METAP2 (Methionine aminopeptidase 2), Homo sapiens (entries 1 to 239 of 956)

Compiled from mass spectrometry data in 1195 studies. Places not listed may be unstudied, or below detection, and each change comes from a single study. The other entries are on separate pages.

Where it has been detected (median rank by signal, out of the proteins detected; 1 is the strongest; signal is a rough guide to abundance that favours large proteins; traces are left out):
- frontal lobe; rank 69 of 3000 (1 study)
- perirhinal cortex; rank 220 of 4900 (1 study)
- CA1 region of hippocampus; rank 230 of 5300 (1 study)
- cultured breast cell line; rank 320 of 6900 (1 study)
- urothelial cells; rank 440 of 7500 (1 study)
- urothelial cells (Homo sapiens with BK polyomavirus); rank 460 of 7500 (1 study)
- SCaBER cells; rank 410 of 5400 (1 study)
- SW480 and SW620 cells; rank 350 of 3700 (1 study)
- hESC-derived organoids; rank 520 of 7200 (1 study)
- colon cancer cells; rank 540 of 6100 (1 study)
- trophectoderm stem cells; rank 390 of 3000 (1 study)
- HCCLM3 cells; rank 560 of 5800 (1 study)
- renal proximal tubular epithelial cells; rank 650 of 7500 (1 study)
- renal proximal tubular epithelial cells (Homo sapiens with BK polyomavirus); rank 650 of 7500 (1 study)
- femoral artery; rank 460 of 3600 (1 study)
- A673 cells; rank 590 of 5900 (2 studies, 120 to 1100)
- ACHN cells; rank 450 of 3400 (1 study)
- A549 cells (Homo sapiens with Human adenovirus C serotype 5); rank 600 of 5600 (1 study)
- HFFF-TERT fibroblasts; rank 680 of 6900 (2 studies, 640 to 710)
- HUVEC-CS cells; rank 640 of 5900 (1 study)
- H4 cells; rank 600 of 5100 (1 study)
- JJN-3 cells; rank 780 of 8400 (1 study)
- cancer cell lines; rank 720 of 6900 (2 studies, 330 to 1100)
- SW48 cells; rank 510 of 3400 (1 study)
- A549 cells (Homo sapiens with Severe acute respiratory syndrome coronavirus 2); rank 560 of 4100 (4 studies, 390 to 810)
- HFFF-TERT fibroblasts (Homo sapiens with Vaccinia virus); rank 740 of 6900 (2 studies, 700 to 780)
- Patu-T cells; rank 490 of 2800 (1 study)
- mammary epithelial and breast cancer cell lines; rank 620 of 4300 (1 study)
- HaCaT cells (Homo sapiens with Human alphaherpesvirus 1); rank 730 of 5800 (1 study)
- LM3 cells; rank 710 of 5300 (1 study)
- metastatic pancreatic ductal adenocarcinoma tumor; rank 820 of 7000 (1 study)
- OVCAR-8 cells; rank 780 of 6000 (3 studies, 710 to 2800)
- BLM cells; rank 880 of 7700 (1 study)
- ECRF24 cells; rank 590 of 3300 (1 study)
- HK-2 cells (Homo sapiens with Severe acute respiratory syndrome coronavirus 2); rank 680 of 4300 (1 study)
- HPB-ALL cells; rank 580 of 3200 (1 study)
- HFFF2 cells; rank 850 of 6700 (1 study)
- LM2 cells; rank 900 of 7400 (1 study)
- SK-N-BE(2)-C cells; rank 720 of 4700 (1 study)
- SK-MEL-147 cells; rank 950 of 8000 (1 study)
- A549 cells (Homo sapiens with Influenza B virus); rank 780 of 5300 (1 study)
- KBM-7 cells; rank 940 of 7500 (1 study)
- KARPAS-45 cells; rank 630 of 3400 (1 study)
- lymphoma cell lines; rank 1000 of 9100 (1 study)
- 92-1 cells; rank 590 of 2900 (1 study)
- 1BR3-hTERT cells; rank 940 of 7400 (1 study)
- A549 cells; rank 860 of 6200 (29 studies, middle half 770 to 1300)
- 1321N1 cells; rank 1200 of 11000 (1 study)
- Ewing sarcoma cells; rank 950 of 7300 (1 study)
- MelJuSo cells; rank 790 of 5000 (2 studies, 500 to 1100)
- HFFF-TERT fibroblasts (Homo sapiens with human cytomegalovirus); rank 850 of 5800 (1 study)
- bone marrow reticulocytes; rank 470 of 1700 (1 study)
- SW620 cells; rank 920 of 6500 (5 studies, 480 to 3300)
- A549-ACE2 cells (Homo sapiens with Severe acute respiratory syndrome coronavirus 2); rank 860 of 5700 (3 studies, 830 to 1100)
- A549-ACE2 cells (Homo sapiens with Severe acute respiratory syndrome-related coronavirus); rank 870 of 5700 (1 study)
- HCT116 cells; rank 820 of 5100 (34 studies, middle half 550 to 1000)
- MNT-1 cells; rank 870 of 5800 (2 studies, 780 to 960)
- A431/CCKBR cells; rank 680 of 3500 (1 study)
- fibroblasts (Homo sapiens with human cytomegalovirus); rank 940 of 6600 (1 study)
- H9 embryonic stem cells; rank 780 of 4600 (1 study)
- Caki-2 cells; rank 670 of 3300 (1 study)
- Panc 10.05 cells; rank 870 of 5500 (1 study)
- LUHMES cells; rank 820 of 4700 (2 studies, 690 to 950)
- LN-229 cells; rank 650 of 2900 (1 study)
- KM12L4a cells; rank 910 of 5600 (1 study)
- A549-ACE2 cells; rank 910 of 5700 (3 studies, 850 to 1200)
- IMR-32 cells; rank 680 of 3200 (1 study)
- stem cell-derived cerebral organoids; rank 910 of 5600 (1 study)
- A549-hACE2 cells (Homo sapiens with Severe acute respiratory syndrome coronavirus 2); rank 1000 of 6700 (1 study)
- RC-K8 cells; rank 1100 of 7800 (1 study)
- JSQ-3 cells; rank 710 of 3300 (1 study)
- KMS-34 cells; rank 850 of 4700 (1 study)
- C-28/I2 cells; rank 770 of 3800 (1 study)
- BE(2)-C cells; rank 930 of 5400 (2 studies, 310 to 1500)
- mammary xenograft tumor (Homo sapiens with Mus musculus); rank 1100 of 8100 (1 study)
- RT-112 cells; rank 640 of 2600 (2 studies, 530 to 750)
- embryoid bodies; rank 1100 of 7200 (1 study)
- Panc-1 cells; rank 970 of 5900 (7 studies, 570 to 2000)
- KM12C cells; rank 1100 of 6800 (1 study)
- A549-hACE2 cells; rank 1100 of 6700 (1 study)
- SK-MEL-239 cells; rank 900 of 4700 (1 study)
- GP2d cells; rank 1000 of 6200 (1 study)
- SQ20B cells; rank 750 of 3200 (1 study)
- spleen; rank 750 of 3200 (1 study)
- articular chondrocytes; rank 1100 of 7200 (1 study)
- hTERT RPE-1 cells; rank 1100 of 7100 (3 studies, 1100 to 1400)
- RD cells (Homo sapiens with Enterovirus A71); rank 680 of 2600 (1 study)
- cervical squamous cell carcinoma cells; rank 1100 of 6300 (1 study)
- H1688 cells; rank 620 of 2200 (1 study)
- PLB-985 cells; rank 1000 of 5900 (1 study)
- UMRC-2 cells; rank 660 of 2400 (1 study)
- Ewing sarcoma xenograft tumors (Homo sapiens with Mus musculus); rank 1000 of 5600 (1 study)
- MAST109 cells; rank 1300 of 8700 (1 study)
- LS174T cells; rank 930 of 4700 (2 studies, 540 to 1300)
- SIG-M5 cells; rank 1000 of 5800 (1 study)
- Ishikawa cells; rank 990 of 5400 (2 studies, 860 to 1100)
- HaCaT cells; rank 950 of 4900 (6 studies, 720 to 1500)
- OSU-CLL cells; rank 400 of 840 (1 study)
- P12-ICHIKAWA cells; rank 790 of 3300 (1 study)
- QBI-293 cells; rank 1200 of 7000 (1 study)
- hematopoietic stem cells; rank 810 of 3500 (1 study)
- HPDE cells; rank 700 of 2500 (1 study)
- HL-60 cells; rank 950 of 4800 (4 studies, 660 to 1400)
- cytotrophoblast progenitor cells; rank 750 of 2900 (1 study)
- WM-266-4 cells; rank 690 of 2500 (1 study)
- Ramos cells; rank 930 of 4500 (5 studies, 540 to 1200)
- HSB-2 cells; rank 800 of 3300 (1 study)
- right atrial appendage; rank 880 of 3900 (1 study)
- A549 cells (Homo sapiens with Influenza A virus); rank 1200 of 7100 (4 studies, 1000 to 1700)
- ALL-SIL cells; rank 800 of 3300 (1 study)
- 293T cells (Homo sapiens with Severe acute respiratory syndrome coronavirus 2); rank 1200 of 7600 (1 study)
- KG-1 cells; rank 1100 of 6000 (1 study)
- PANC-1 and stellate cell co-culture; rank 660 of 2200 (1 study)
- SK-MEL-28 cells; rank 1500 of 11000 (1 study)
- B-ALL cells; rank 610 of 1800 (1 study)
- H1792 cells; rank 770 of 2900 (1 study)
- glioma stem cells; rank 1200 of 7000 (3 studies, 1000 to 1300)
- granulosa cells; rank 910 of 4000 (4 studies, 580 to 2500)
- T cells; rank 940 of 4200 (6 studies, 140 to 2400)
- WPMY-1 cells; rank 800 of 3100 (1 study)
- neuroblastoma cells; rank 890 of 3800 (1 study)
- Flp-In 293 cells; rank 1300 of 7700 (1 study)
- acute myeloid leukemia cells; rank 950 of 4300 (1 study)
- Expi293F cells; rank 850 of 3400 (1 study)
- UT-7 cells; rank 1100 of 5900 (1 study)
- NCI-H660 cells; rank 1400 of 9500 (1 study)
- A375 cells; rank 1100 of 5900 (14 studies, middle half 880 to 1700)
- Mast97 cells; rank 1400 of 8700 (1 study)
- U1 cells (Homo sapiens with Human immunodeficiency virus 1); rank 1200 of 6400 (1 study)
- N/TERT keratinocytes; rank 1000 of 4700 (1 study)
- CD34+ hematopoietic stem/progenitor cells; rank 1200 of 7000 (1 study)
- U937 cells; rank 1100 of 5800 (5 studies, 780 to 1500)
- monocyte-derived dendritic cells; rank 690 of 2100 (1 study)
- KM12SM cells; rank 1200 of 6700 (1 study)
- EGI-1 cells; rank 1200 of 5800 (1 study)
- HPNE cells; rank 1100 of 4900 (1 study)
- HFFF-TERT fibroblasts (Homo sapiens with Human betaherpesvirus 5); rank 1300 of 7000 (2 studies, 1200 to 1400)
- RS4;11 cells; rank 1200 of 5800 (1 study)
- A-498 cells; rank 1100 of 5300 (2 studies, 770 to 1500)
- NCH82 cells; rank 780 of 2600 (1 study)
- MDA-MB-231-LM2 cells; rank 1100 of 5600 (1 study)
- induced pluripotent stem cells; rank 1300 of 7300 (18 studies, middle half 900 to 1800)
- A431 cells; rank 1200 of 6200 (4 studies, 790 to 1700)
- fibroblasts (Homo sapiens with Murine respirovirus); rank 1300 of 7300 (1 study)
- stem cell-derived islets; rank 1100 of 4700 (1 study)
- RPE1 cells; rank 1000 of 4600 (3 studies, 840 to 1800)
- Burkitt lymphoma tumor; rank 1100 of 4900 (1 study)
- OCI-AML5 cells; rank 1200 of 5900 (1 study)
- epidermal keratinocytes; rank 900 of 3400 (2 studies, 200 to 1600)
- CD4+CCR6+ T cells; rank 1100 of 5000 (1 study)
- SCC13 cells; rank 1000 of 4400 (1 study)
- EA.hy926 cells; rank 1400 of 7900 (2 studies)
- EOL-1 cells; rank 1200 of 5900 (1 study)
- MCF10A cells; rank 1200 of 5600 (9 studies, middle half 990 to 2500)
- naive T cells; rank 1200 of 5400 (1 study)
- SeAx cells; rank 920 of 3500 (1 study)
- RPTEC/TERT1 cells; rank 910 of 3300 (2 studies, 710 to 1100)
- MCF7-TR cells; rank 560 of 1300 (1 study)
- DLD-1 cells; rank 970 of 3800 (9 studies, middle half 830 to 1600)
- NALM-6 cells; rank 1400 of 8100 (1 study)
- UM-UC-3 cells; rank 1000 of 4100 (2 studies, 780 to 1300)
- colorectal adenoma; rank 1100 of 5200 (2 studies, 520 to 1800)
- AsPC-1 cells; rank 1000 of 4000 (3 studies, 930 to 1200)
- Caki-1 cells; rank 840 of 2800 (2 studies, 390 to 1300)
- NT2 cells; rank 1200 of 6100 (2 studies, 880 to 1600)
- UPMD2 cells; rank 900 of 3200 (1 study)
- 293T cells; rank 1200 of 5400 (2 studies, 1100 to 1200)
- HBEC3-KT cells; rank 1100 of 4600 (1 study)
- embryonic stem cells; rank 1400 of 7100 (6 studies, 500 to 2600)
- T-REx-293 cells; rank 1400 of 7100 (2 studies, 730 to 2000)
- SGBS preadipocytes; rank 820 of 2600 (1 study)
- MDA-MB-231 cells; rank 1000 of 4200 (39 studies, middle half 720 to 1400)
- SET-2 cells; rank 1200 of 5900 (1 study)
- T24 cells; rank 1400 of 7700 (2 studies, 900 to 1900)
- hCMEC/D3 cells; rank 1200 of 5500 (2 studies, 790 to 1600)
- imBMEP-A cells; rank 960 of 3500 (1 study)
- left atrial appendage; rank 760 of 2200 (1 study)
- MOLT-4 cells; rank 1200 of 5600 (2 studies, 780 to 1700)
- RKO cells; rank 1100 of 4700 (8 studies, middle half 890 to 1700)
- HEK293 cells; rank 1300 of 6000 (47 studies, middle half 960 to 1900)
- blood; rank 960 of 3400 (1 study)
- MOLM-13 cells; rank 1300 of 5800 (3 studies, 720 to 1500)
- Huh7 cells; rank 1400 of 7200 (11 studies, middle half 930 to 1900)
- SK-OV-3 cells; rank 1000 of 3900 (5 studies, 540 to 3200)
- pluripotent stem cells; rank 1200 of 5600 (1 study)
- EBC-1 cells; rank 1200 of 5000 (2 studies, 990 to 1300)
- 786-O cells; rank 770 of 2200 (1 study)
- 2102Ep cells; rank 940 of 3200 (1 study)
- SKOV3-IP1 cells; rank 1300 of 6300 (1 study)
- IMR-90 cells; rank 1400 of 7500 (1 study)
- mobilized peripheral blood CD34+ cells; rank 1500 of 8300 (1 study)
- MV4-11 cells; rank 1400 of 6700 (5 studies, 1200 to 4800)
- RD cells; rank 1500 of 7700 (2 studies, 1300 to 1700)
- memory T cells; rank 1300 of 5500 (1 study)
- triple-negative breast cancer cells; rank 810 of 2300 (1 study)
- GSC456 glioblastoma stem cells; rank 1400 of 7000 (1 study)
- umbilical vein endothelial cells; rank 1200 of 5400 (5 studies, 850 to 3500)
- mesenchymal stem cells; rank 1300 of 6300 (3 studies, 1300 to 1400)
- lentoid bodies; rank 1600 of 8700 (1 study)
- iPSC-derived cardiomyocyte differentiation culture; rank 1100 of 4400 (1 study)
- SK-N-SH cells (Homo sapiens with Severe acute respiratory syndrome coronavirus 2); rank 1200 of 4600 (1 study)
- interventricular septum; rank 1300 of 5400 (1 study)
- Caco-2 cells; rank 1200 of 4900 (6 studies, 170 to 2800)
- H292 cells; rank 700 of 1700 (1 study)
- CCRF-CEM cells; rank 1000 of 3600 (1 study)
- Huh7 cells (Homo sapiens with Severe acute respiratory syndrome coronavirus 2); rank 1300 of 5900 (2 studies, 800 to 1800)
- SUP-T1 cells; rank 900 of 2700 (2 studies, 600 to 1200)
- SD-1 cells; rank 1300 of 5700 (1 study)
- MO3.13 cells; rank 850 of 2400 (2 studies, 630 to 1100)
- osteoblasts; rank 1500 of 7100 (1 study)
- BJ-5ta cells; rank 1400 of 6400 (1 study)
- placenta barrier model; rank 1500 of 7000 (1 study)
- SK-N-SH cells (Homo sapiens with Japanese encephalitis virus); rank 980 of 3200 (1 study)
- tumor pericytes; rank 1300 of 5600 (1 study)
- GAMG cells; rank 1500 of 7000 (2 studies, 1000 to 1900)
- MIA PaCa-2 cells; rank 1300 of 5600 (10 studies, middle half 1200 to 1800)
- Huh7 xenograft tumor (Homo sapiens with Mus musculus); rank 1200 of 4400 (1 study)
- MOLT-16 cells; rank 1000 of 3400 (1 study)
- induced hepatocytes; rank 1400 of 5900 (1 study)
- brain microvascular endothelial cells; rank 1200 of 4900 (5 studies, 710 to 1900)
- tumor; rank 1400 of 6200 (1 study)
- Kasumi-1 cells; rank 1300 of 5000 (2 studies, 1100 to 1400)
- NCI-H1650 cells; rank 1000 of 3300 (1 study)
- leukemic stem/progenitor cells; rank 1600 of 7800 (1 study)
- SW1990 cells; rank 1500 of 7000 (1 study)
- SK-N-SH cells (Homo sapiens with West Nile virus); rank 1000 of 3200 (1 study)
- naive pluripotent stem cells; rank 1200 of 4300 (1 study)
- stratum corneum; rank 1100 of 3500 (1 study)
- BeWo b30 cells; rank 1200 of 4000 (1 study)
- KCNR cells; rank 1700 of 8700 (1 study)
- iPSC-derived cardiomyocytes; rank 1400 of 6000 (7 studies, 160 to 2600)
- low-grade serous ovarian carcinoma cell lines; rank 1300 of 5500 (1 study)
- OCI-Ly1 cells; rank 1600 of 7900 (1 study)
- SUM159PT cells; rank 1400 of 5600 (5 studies, 670 to 2100)
- peripheral blood leukocytes; rank 1200 of 4100 (1 study)
- SNU-C5 cells (Homo sapiens with Escherichia coli); rank 1800 of 9100 (1 study)
- KGN cells; rank 1200 of 4100 (3 studies, 1100 to 1500)
- NT2-D1 cells; rank 1300 of 4800 (1 study)
- HEK293T cells; rank 1400 of 5400 (43 studies, middle half 1000 to 1600)